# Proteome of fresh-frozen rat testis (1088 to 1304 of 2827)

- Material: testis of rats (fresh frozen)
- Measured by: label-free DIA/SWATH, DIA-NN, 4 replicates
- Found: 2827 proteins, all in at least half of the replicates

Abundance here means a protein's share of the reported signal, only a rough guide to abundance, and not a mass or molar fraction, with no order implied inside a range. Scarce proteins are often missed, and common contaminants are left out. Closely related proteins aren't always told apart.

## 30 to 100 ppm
- Acaca
- Acad11
- Acadm
- Acot1
- Acsl3
- Acsl6
- Adad1
- Adam2
- Add3
- Adgrl3
- Agt
- Ahcyl1
- Ambp
- Amph
- Ank3
- Anp32e
- Aoc3
- Apeh
- Apoc1
- Arl2bp
- Arpc5l
- Arpp19
- Asah1
- Atad1
- Atp1a4
- Atp6v1e1
- B2m
- Bag1
- Blvra
- C1qbp
- Camk2d
- Capns1
- Cast
- Cav1
- Ccin
- Ccs
- Cdk5rap2
- Cep55
- Chd5
- Clic1
- Cltb
- Cmas
- Cntn1
- Cotl1
- Crot
- Csde1
- Cyb5a
- Cyp2a1
- Czib
- Dbnl
- Dcx
- Ddx25
- Ddx46
- Dnajb6
- Dnajc2
- Dnal1
- Dpcd
- Dpp7
- Dpysl3
- Dync2h1
- Ehd2
- Ehd3
- Eif3j
- Eif5b
- Enoph1
- Entpd2
- Ero1a
- F2
- Fam162a
- Fam221b
- Farsa
- Fbln5
- Fdx1
- Fip1l1
- Fis1
- Fscb
- Fyttd1
- G6pdx
- Gclc
- Gcsh
- Gdpd1
- Gnai3
- Golga5
- Gorasp2
- Grpel1
- Gsta5
- H1-5
- Hbs1l
- Hdgfl3
- Hdhd2
- Herc4
- Hexa
- Hk2
- Hp1bp3
- Hsd17b11
- Ide
- Impdh2
- Kif2a
- Lbr
- Lgals5
- Lgmn
- Lipe
- Lpcat3
- Lyar
- Lyzl4
- Maoa
- Map1a
- Map1lc3b/Map1lc3a
- Mat2b
- Mavs
- Mccc1
- Mccc2
- Metap2
- Msrb2
- Mt3
- Mvp
- Myg1
- Mylk2
- Myo5a
- Naxd
- Ndufs6
- Ndufv3
- Nfasc
- Nid1
- Nit2
- Nucb1
- Nucb2
- Nucks1
- Nudcd2
- Nup93
- Oat
- Ociad1
- Pdcd10
- Pdcd6
- Pdxk
- Pdxp
- Pecr
- Pelo
- Pex6
- Pitpna
- Pla2g6
- Plaa
- Pole3
- Ppm1g
- Ppp1cb
- Ppp3ca
- Ppp4c
- Prpsap2
- Ptma
- Pura
- Pxn
- Pycr2
- Q4KLZ4, Uncharacterized protein C12orf60 homolog
- Q6AYN3, Uncharacterized protein C10orf62 homolog
- Qars1
- Qki
- Rab13
- Rabif
- Rala
- Rbmxl1
- Rbp4
- Retreg2
- Retsat
- Rras
- RT1-Aw2
- Rtn4
- S100b
- Saxo4
- Scamp1
- Scfd1
- Sec13
- Septin10
- Serpina6
- Sf3a2
- Sh3gl1
- Sh3kbp1
- Slc16a1
- Slc25a11
- Slc25a25
- Snd1
- Snrpc
- Srprb
- Ssr4
- Ssrp1
- Stk3
- Sumo1
- Syce1
- Tcea1
- Tekt4
- Tes
- Them4
- Thnsl2
- Timm44
- Tm9sf2
- Tm9sf4
- Tollip
- Top2a
- Tor1aip1
- Tpm4
- Tpr
- Trafd1
- Tsfm
- Tubb2b
- Uba5
- Ube2z
- Ube4a
- Ublcp1
- Ubr4
- Ugt1a7
- Unc119
- Vps29
- Wipi2
- Wnk1
- Xdh
- Zc3h15
- Zng1
- Zp3r